## Os07g0674400 protein (P0618H09.12), Oryza sativa

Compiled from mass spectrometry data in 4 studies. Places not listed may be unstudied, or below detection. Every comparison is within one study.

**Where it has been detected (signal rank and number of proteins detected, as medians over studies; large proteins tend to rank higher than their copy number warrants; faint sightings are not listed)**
  shoot | rank 2000 of 4300 (1 study)
  shoot (Oryza sativa with Rhizoctonia solani) | rank 2000 of 4300 (1 study)
  seedling | rank 2400 of 4200 (1 study)
  leaf | rank 3800 of 8200 (2 studies, 3800 to 3900)

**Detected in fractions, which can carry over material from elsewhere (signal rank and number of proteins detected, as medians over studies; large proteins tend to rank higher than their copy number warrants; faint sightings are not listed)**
  shoot, extracellular vesicles | rank 720 of 3900 (1 study)
  shoot, extracellular vesicles (Oryza sativa with Rhizoctonia solani) | rank 790 of 3300 (1 study)